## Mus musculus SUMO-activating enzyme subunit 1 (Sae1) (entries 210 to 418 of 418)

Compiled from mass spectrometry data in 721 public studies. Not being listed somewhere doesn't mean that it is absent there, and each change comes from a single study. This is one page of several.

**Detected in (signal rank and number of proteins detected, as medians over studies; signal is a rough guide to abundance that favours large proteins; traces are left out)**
• muscle-tendon junction; #1200 of 3400 (1 study)
• Paneth cells; #1400 of 4600 (1 study)
• primary myoblasts; #1400 of 5000 (2 studies, 1100 to 1800)
• gonadal adipose tissue; #1600 of 6400 (1 study)
• ear dermis; #910 of 2000 (1 study)
• oocytes and preimplantation embryos; #1100 of 2600 (1 study)
• monocytic MDSCs; #890 of 1900 (1 study)
• cerebral cortex; #1500 of 5000 (13 studies, middle half 1100 to 1900)
• distal colon; #1600 of 6000 (1 study)
• osteoclasts; #1200 of 3400 (1 study)
• Neuro-2a cells; #1800 of 6900 (3 studies, 1400 to 1900)
• subcutaneous white adipose tissue; #1600 of 6100 (3 studies, 1600 to 1800)
• lung adenocarcinoma cells; #1600 of 5500 (1 study)
• nucleus accumbens; #1600 of 5400 (1 study)
• ventral tegmental area; #1200 of 3200 (1 study)
• calvarial osteoblasts; #1500 of 4800 (1 study)
• brain; #1500 of 5000 (41 studies, middle half 1100 to 1800)
• cortex; #1400 of 4200 (3 studies, 980 to 1600)
• proximal colon; #1700 of 5900 (1 study)
• pancreatic islets; #1700 of 5900 (5 studies, 1400 to 1800)
• striatum; #1600 of 5400 (8 studies, middle half 1400 to 2100)
• ileum; #1700 of 6100 (1 study)
• skin; #1100 of 2600 (4 studies, 890 to 1500)
• Hoxb8-derived neutrophils; #1400 of 3900 (1 study)
• intestine; #1900 of 7600 (3 studies, 1800 to 2400)
• colon; #1300 of 3300 (12 studies, middle half 1200 to 1500)
• brain endothelial cells; #1500 of 4300 (5 studies, 1100 to 2000)
• mast cells; #1800 of 6600 (1 study)
• colon epithelial cells; #1700 of 5800 (4 studies, 740 to 1900)
• suprachiasmatic nucleus; #890 of 1500 (1 study)
• Paneth cells (Mus musculus with Salmonella enterica); #1600 of 4600 (1 study)
• cochlea; #880 of 1500 (1 study)
• cortico-hippocampal neurons; #1400 of 3800 (1 study)
• kidney (Mus musculus with Mouse kidney parvovirus); #1100 of 2100 (1 study)
• C2C12 myotubes; #1400 of 3700 (4 studies, 1000 to 2400)
• visceral adipose tissue; #1900 of 6300 (2 studies, 1700 to 2000)
• lymph node fibroblastic reticular cells; #1200 of 2800 (1 study)
• subcutaneous adipose tissue; #1900 of 6200 (2 studies, 1700 to 2000)
• EpH4 cells; #1000 of 1800 (1 study)
• small intestine; #1900 of 6000 (2 studies, 1400 to 2300)
• sublingual gland; #1500 of 3900 (1 study)
• kidney; #1800 of 5800 (20 studies, middle half 1400 to 2100)
• colonic mucus; #940 of 1500 (1 study)
• hippocampus; #1600 of 4400 (32 studies, middle half 1300 to 2100)
• blood plasma; #1200 of 2400 (1 study)
• frontal cortex; #1800 of 5400 (2 studies, 1300 to 2300)
• submandibular gland; #1500 of 3900 (1 study)
• late 2-cell embryo; #1800 of 5200 (2 studies, 1400 to 2200)
• back skin dermis; #1100 of 1900 (1 study)
• TtT/GF cells; #1100 of 2000 (1 study)
• bone marrow-derived dendritic cells; #1300 of 2900 (2 studies, 1100 to 1500)
• Y1 cells; #1500 of 3400 (1 study)
• muscle satellite cells; #1300 of 2700 (1 study)
• late 1-cell embryo; #1800 of 5200 (2 studies, 1200 to 2400)
• kidney abscess (Mus musculus with Staphylococcus aureus); #1200 of 2100 (1 study)
• lens fiber cells; #1200 of 2300 (1 study)
• aorta; #1600 of 4000 (4 studies, 910 to 2100)
• cecum; #1700 of 4200 (1 study)
• glomerulus; #1700 of 4200 (5 studies, 1200 to 2500)
• adipose tissue; #2100 of 6500 (1 study)
• gonadal white adipocytes; #2300 of 7600 (1 study)
• circle of Willis; #1700 of 4000 (1 study)
• hypothalamus; #2100 of 6000 (7 studies, 1000 to 2700)
• right atrium; #2000 of 5500 (2 studies)
• left atrium; #2000 of 5300 (2 studies)
• jejunum; #2000 of 5400 (3 studies, 1400 to 3200)
• heart left ventricle; #1900 of 4600 (4 studies, 1300 to 2300)
• muscle; #1700 of 3500 (2 studies, 1600 to 1700)
• aortic arch; #1200 of 1900 (2 studies, 1000 to 1500)
• astrocytes; #2300 of 6800 (2 studies, 1900 to 2800)
• pancreas; #2400 of 7000 (3 studies, 1100 to 3200)
• Pfa1 embryonic fibroblasts; #1200 of 1900 (1 study)
• sciatic nerve; #2100 of 5500 (6 studies, 800 to 2500)
• aortic root; #1400 of 2400 (1 study)
• hippocampal neurons; #2500 of 7300 (2 studies, 1700 to 3300)
• KP-1 cells; #1800 of 3600 (1 study)
• bone marrow-derived macrophages (Mus musculus with Mycobacterium avium); #1400 of 2100 (1 study)
• medial prefrontal cortex; #1500 of 2400 (1 study)
• cardiomyocytes; #2300 of 5800 (2 studies, 1500 to 3100)
• skeletal muscle; #1800 of 3700 (8 studies, middle half 1600 to 2000)
• brown adipose tissue; #2000 of 4600 (9 studies, middle half 1600 to 2300)
• intestinal epithelial cells; #2600 of 7300 (1 study)
• liver; #2200 of 5300 (66 studies, middle half 1800 to 2600)
• right ventricle; #2100 of 4900 (3 studies, 2100 to 2800)
• blood myeloid cells; #2400 of 6000 (1 study)
• gastric epithelial cells; #2100 of 4400 (1 study)
• spinal cord; #1900 of 3500 (3 studies, 1600 to 2500)
• corpus callosum; #2300 of 5100 (2 studies, 2000 to 2500)
• rectus femoris muscle; #1700 of 2700 (1 study)
• cerebrospinal fluid; #1700 of 2800 (1 study)
• MIN6 cells; #2500 of 5600 (2 studies, 860 to 4200)
• kidney tubules; #2600 of 6100 (2 studies, 2500 to 2800)
• colon epithelium (Mus musculus with Citrobacter rodentium); #2700 of 6300 (1 study)
• prostate; #1900 of 3100 (2 studies, 1800 to 2000)
• superior mesenteric artery; #1700 of 2400 (1 study)
• heart; #2300 of 4600 (19 studies, middle half 1800 to 2800)
• small intestine epithelium; #2300 of 4200 (2 studies, 1700 to 2800)
• soleus muscle; #2400 of 4800 (5 studies, 1100 to 3400)
• midbrain; #2500 of 5100 (1 study)
• left ventricle; #2500 of 4900 (4 studies, 2000 to 3400)
• intestinal crypts; #2300 of 4100 (1 study)
• quadriceps muscle; #2500 of 4700 (2 studies, 1700 to 3300)
• cultured hippocampal neurons; #2500 of 4400 (1 study)
• gastrocnemius muscle; #2600 of 4100 (3 studies, 1200 to 3400)
• dentate gyrus; #2800 of 4700 (1 study)
• mammary xenograft tumor (Homo sapiens with Mus musculus); #3700 of 8100 (1 study)
• hippocampal graft (Homo sapiens with Mus musculus); #5000 of 7600 (1 study)

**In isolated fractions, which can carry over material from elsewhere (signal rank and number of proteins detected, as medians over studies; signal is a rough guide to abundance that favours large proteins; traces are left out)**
• embryonic stem cells, cytosol; #190 of 3300 (1 study)
• small intestinal epithelial cells, cytosol; #360 of 4900 (1 study)
• MH-S cells, extracellular vesicles; #370 of 4300 (1 study)
• liver, extracellular matrix; #310 of 2800 (1 study)
• cortical cultures, culture medium (Mus musculus with Human alphaherpesvirus 1); #300 of 2600 (1 study)
• cortical cultures, culture medium; #290 of 2500 (1 study)
• embryonic stem cells, nucleus; #380 of 4200 (1 study)
• early differentiated embryonic stem cells, chromatin; #390 of 4200 (1 study)
• retina outer nuclear layer, outer nuclear layer; #360 of 3200 (1 study)
• epiblast stem cells, chromatin; #460 of 4000 (1 study)
• bone marrow, cytoplasm; #620 of 7300 (1 study)
• mesothelial cells, cytosol; #500 of 4200 (1 study)
• cerebral cortex, cytosol; #710 of 8200 (1 study)
• brain microvessels, microvascular fragments; #790 of 9100 (1 study)
• cytotoxic T cells, culture medium; #280 of 1000 (1 study)
• embryonic stem cells, chromatin; #520 of 3500 (3 studies, 360 to 720)
• stem cells, chromatin; #580 of 4300 (1 study)
• testis, 80S ribosomes; #350 of 1400 (1 study)
• pancreas, soluble fraction; #600 of 4000 (1 study)
• hippocampus, cytosol; #840 of 7800 (1 study)
• gastrocnemius muscle, soluble fraction; #680 of 4300 (1 study)
• embryonic fibroblasts, membranes; #700 of 3700 (1 study)
• primary myoblasts, cytoplasm; #720 of 3800 (1 study)
• hepatic stellate cells, cytosol; #660 of 3100 (1 study)
• astrocytes, culture medium; #730 of 3400 (1 study)
• pancreatic cancer cells, culture medium; #660 of 2800 (1 study)
• dental epithelium, nucleus; #560 of 2000 (1 study)
• embryonic fibroblasts, cytoplasm; #580 of 2000 (1 study)
• C2C12 cells, cytoplasm; #1300 of 6900 (1 study)
• retina photoreceptor segments, photoreceptor segments; #860 of 3000 (1 study)
• bone marrow neutrophils, neutrophil extracellular traps; #1100 of 4600 (1 study)
• cortical neuron soma, soma; #1300 of 5800 (1 study)
• gonadal white adipocytes, culture medium; #1600 of 6900 (1 study)
• lung, nuclear extract; #1800 of 7400 (1 study)
• bone marrow, membranes; #2400 of 8500 (1 study)

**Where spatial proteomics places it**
• cytoplasm (UniProt gives nucleus); liver

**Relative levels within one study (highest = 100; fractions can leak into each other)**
• thymus 100, spleen 70, lung 15, kidney 4
• microglia 100, BV-2 cells 35, cultured microglia 31
• bone marrow 100, spleen 99, large intestine 92, lung 77, down to heart 31
• paw skin 100, dorsal root ganglion 73, dorsal spinal cord 46, sciatic nerve 36
• fractions of neural stem cells: cytosol 100, whole 45, nucleus 4
• rod photoreceptors 100, cone photoreceptors 97, retina 25
• fractions of 4T1 cells: large extracellular vesicles 100, small extracellular vesicles 98, 2800 g pellet 50, blebbisomes 40

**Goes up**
• trametinib plus nintedanib (3 days) vs untreated — secreted proteins in concentrated culture supernatant of mouse 9091 pancreatic cancer cells — 3× (n=3)
• trametinib plus nintedanib (7 days) vs untreated — secreted proteins in concentrated culture supernatant of mouse 9091 pancreatic cancer cells — 2.4× (n=3)
• day 3 vs day 0 of reprogramming, wild-type — mouse embryonic fibroblasts and early iPSC colonies during reprogramming with Yamanaka factors — 1.8× (n=3)
• Barth syndrome model vs wild type, both given solvent — heart tissue of mice — 12× (n=3)
• unilateral ureteral obstruction vs sham operation — kidney of adult mice — 5.6× (n=5)
• CCl4 vs olive oil control — liver of male C57BL/6 mice — 1.3× (n=3)
• liver-specific Lonp1 knockout vs wild type — liver of mice — 1.7× (n=3)
• hepatocyte-specific Atg7 knockout vs control — cytoplasmic fraction of livers from 3-month-old C57BL/6 mice — 1.9×
• hepatocyte Atg7 knockout with p62 S351A vs control — cytoplasmic fraction of livers from 3-month-old C57BL/6 mice — 1.7×
• partial hepatectomy vs control — liver of mice — 1.5× (n=7)
• Pkp2 conditional knockout vs control — right ventricle of mice — 1.4× (n=5)

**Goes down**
• low-quality vs standard-quality feeder layer, medium at 16 h — conditioned medium of lethally irradiated mouse 3T3-J2 fibroblast feeder cells — 2.2× (n=3)
• anti-CD40 + IL-4 (40 h) vs naive — B cells purified from lymph nodes of adult C57BL/6 mice — 1.7× (n=3)
• anti-IgM + IL-4 (40 h) vs naive — B cells purified from lymph nodes of adult C57BL/6 mice — 1.6× (n=3)
• mTOR inhibitor (5 days) vs normal E4.5 — single pre-implantation mouse embryos — 1.7× (n=4)
• M1 polarisation vs M0, wild-type macrophages — conditioned medium (secretome) of cultured wild-type mouse bone marrow-derived macrophages — 1.8× (n=4)
• CD3/CD28 activation for 24 h vs non-stimulated, empty vector — primary CD4+ T cells from mice transduced with an empty vector — 1.5× (n=4)
• wild-type C. rodentium-attached cells (6 dpi) vs uninfected — EpCAM+ colonic epithelial cells sorted from distal colon of C57BL/6 mice — 1.6× (n=3)
• CRM12 C. rodentium-attached cells (6 dpi) vs uninfected — EpCAM+ colonic epithelial cells sorted from distal colon of C57BL/6 mice — 1.8× (n=3)
• CYLD-deficient vs wild-type, day 3 of reprogramming — mouse embryonic fibroblasts and early iPSC colonies during reprogramming with Yamanaka factors — 1.7× (n=3)
• CYLD-deficient vs wild-type, day 4 of reprogramming — mouse embryonic fibroblasts and early iPSC colonies during reprogramming with Yamanaka factors — 1.9× (n=3)
• day 4 neutrophils vs day 0 progenitors, control cells — neutrophils differentiated from mouse Hoxb8 cells for 4 days vs mouse Hoxb8 cell-derived progenitors, before differentiation — 1.6× (n=3)
• LPS (6 h) vs untreated — immortalized mouse macrophages (wild type) — 2.7× (n=3)
• LPS (24 h) vs untreated — immortalized mouse macrophages (wild type) — 2.4× (n=3)
• LPS (6 h) vs untreated, in MARCKS knockout cells — immortalized mouse macrophages with CRISPR MARCKS knockout — 2.4× (n=3)
• LPS (24 h) vs untreated, in MARCKS knockout cells — immortalized mouse macrophages with CRISPR MARCKS knockout — 2.1× (n=3)
• high-fat diet-induced obesity vs chow-fed control — inguinal white adipose tissue of adult male C57BL/6J mice — 1.6× (n=5)
• 4 weeks vs 1 week of age — kidney of C57BL/6J mice — 1.8× (n=10)
• IL-4 vs untreated — cultured primary mouse mast cells — 1.5× (n=4)
• osmotic stress (sucrose 450 mosm/L, 24 h) vs control medium, both mock transfected — mouse embryonic fibroblast (MEF) cells — 1.6× (n=5)
• valinomycin vs vehicle — mouse NIH-3T3 fibroblasts — 1.9× (n=3)

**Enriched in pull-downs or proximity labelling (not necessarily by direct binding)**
• GFP-Eps8 pull-down vs GFP alone, both untreated — anti-GFP pull-downs from mouse CAD cells — quantified only in Eps8 untreated (n=5)
• 10 µM sterculic acid vs vehicle, both after 100 ng/mL LPS for 24 h — streptavidin pull-downs of biotin-tetrazine clicked proteins from mouse DC2.4 dendritic cells — 2.3× (n=3)

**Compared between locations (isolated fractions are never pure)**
• brain capillary fraction vs whole brain lysate — Mus musculus — 4.1× lower (n=4)
• dentate gyrus granule cells vs CA pyramidal cells — Mus musculus — 2.7× higher (n=2)
• dorsal spinal cord vs dorsal root ganglia — Mus musculus — 1.5× lower (n=6)
• BFP-positive vs reporter-negative cells — FACS-sorted cells from mouse embryonic stem cell-derived gastruloids — 1.6× higher (n=3)
• kidney vs liver, ZT4 — Mus musculus nuclear extract — 3.2× higher (n=3)
• kidney vs liver, ZT7 — Mus musculus nuclear extract — 2.5× higher (n=3)
• Lgr5-high cells vs Lgr5-low cells — Mus musculus — 1.7× higher (n=12)
• liver vs brain — Mus musculus — 1.3× lower (n=2)
• liver vs brain — Mus musculus — 1.5× lower (n=2)
• lung vs kidney — Mus musculus — 3.4× higher (n=3)
• lung vs liver, ZT7 — Mus musculus nuclear extract — 5.7× higher (n=3)
• nucleus vs whole cell input — mouse neural stem cells — 12× lower (n=4)
• nucleus vs cytosol — mouse neural stem cells — 27× lower (n=4)
• outer nuclear layer vs photoreceptor segments, in control mice — Mus musculus — 2.9× higher (n=6)
• epithelial cell-enriched fraction vs whole jejunum tissue — Mus musculus — 1.5× lower (n=9)
• TIS vs parental cell lysate — Mus musculus T-cell blasts — 6.5× lower (n=3)
• exosomes vs parental cell lysate — Mus musculus T-cell blasts — 1.9× lower (n=3)
• TIS vs parental cell lysate — Mus musculus T-cell blasts — 4.1× lower (n=3)
• exosomes vs parental cell lysate — Mus musculus T-cell blasts — 3.9× lower (n=3)

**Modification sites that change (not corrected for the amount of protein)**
• S189 phosphorylation (Q9R1T2): EPO vs untreated, wild-type JAK2 — mouse Ba/F3 pro-B cells expressing JAK2 — 1.6× lower (n=4)
• S189 phosphorylation (Q9R1T2): 30 min of epiblast-like cell induction vs untreated — mouse embryonic stem cells (E14TG2a) differentiated towards epiblast-like cells — 6.1× higher (n=4)
• S189 phosphorylation (Q9R1T2): 1 h of epiblast-like cell induction vs untreated — mouse embryonic stem cells (E14TG2a) differentiated towards epiblast-like cells — 6.4× higher (n=4)
• S189 phosphorylation (Q9R1T2): 4OHT induction of cRAF-ErT2 (2 h) vs non-induced, both with DMSO — Erk1-knockout, Erk2-null mouse embryonic stem cells expressing analogue-sensitive Erk2 Q103A and inducible cRAF-ErT2 — 1.7× higher (n=3)
• S189 phosphorylation (Q9R1T2): pilocarpine-induced status epilepticus vs mock treatment, both 4 h after, diazepam given to both — hippocampus of adult male C57BL/6N mice — 3.2× higher (n=4)
• S189 phosphorylation (Q9R1T2): 450 mOsm/l medium vs 350 mOsm/l control, both at 37 °C — quiescent primary lung fibroblasts from mice, grown to confluence in culture — 1.6× lower (n=2)
• S189 phosphorylation (Q9R1T2): 32 °C vs 37 °C, both in 350 mOsm/l medium — quiescent primary lung fibroblasts from mice, grown to confluence in culture — 1.7× lower (n=2)